Homo sapiens Transcription factor SOX-12 (SOX12)

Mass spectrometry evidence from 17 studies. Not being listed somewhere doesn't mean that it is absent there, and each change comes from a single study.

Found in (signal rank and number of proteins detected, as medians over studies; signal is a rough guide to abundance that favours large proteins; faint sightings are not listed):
- VL-17A cells; rank 3600 of 6100 (1 study)
- blastocyst; rank 3700 of 5800 (1 study)
- cancer cell lines; rank 4300 of 7300 (1 study)
- U2OS cells; rank 4600 of 7400 (1 study)
- neural progenitor cells; rank 4600 of 6700 (2 studies, 3900 to 5300)
- SEM cells; rank 5700 of 8100 (1 study)

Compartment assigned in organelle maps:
- nucleus; NCI-H1975 cells, NCI-H2009 cells, NCI-H727 cells, HEK293 cells
- nucleosol; MCF7 cells

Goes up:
- human HFFF-TERT fibroblasts | MG132 (from 2 h after infection) vs no MG132, in vaccinia virus infection at 12 h | 1.6x (n=3)

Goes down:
- human A549 lung epithelial cells | A. baumannii outer membrane vesicles (100 μg/ml, 3 h) vs PBS | 1.8x (n=5)
- human HepG2 hepatoma cells | diclofenac plus interleukin-6 vs interleukin-6 alone | 1.6x (n=3)
- human HepG2 hepatoma cells | diclofenac vs DMSO vehicle | 1.6x (n=3)
- H9 human embryonic stem cells differentiating into induced neurons by NGN2 induction | day 1 vs day 0 of neuronal differentiation | 1.7x (n=2)
- H9 human embryonic stem cells differentiating into induced neurons by NGN2 induction | day 2 vs day 0 of neuronal differentiation | 1.6x (n=2)
- H9 human embryonic stem cells differentiating into induced neurons by NGN2 induction | day 6 vs day 0 of neuronal differentiation | 1.3x (n=2)
- H9 human embryonic stem cells differentiating into induced neurons by NGN2 induction | day 8 vs day 0 of neuronal differentiation | 1.8x (n=2); this study has 2 more such comparisons
- human induced pluripotent stem cells differentiated into keratinocytes in culture | day 17 of differentiation vs day 0 | quantified only in Day 0 (n=5)
- human Ff-I01 iPSCs differentiated into hepatocyte-like cells in 2D culture | day 13 of differentiation vs day 0 iPSCs | 3x (n=3)
- human Ff-I01 iPSCs differentiated into hepatocyte-like cells in 2D culture | day 21 of differentiation vs day 0 iPSCs | 3.8x (n=3)
- human SH-SY5Y neuroblastoma cells | differentiation for 10 days vs undifferentiated, wild type | 1.7x (n=3)
- human VL-17A cells (HepG2 derivative overexpressing alcohol dehydrogenase and CYP2E1) | 100 mM ethanol for 48 h vs untreated | 2.3x (n=5)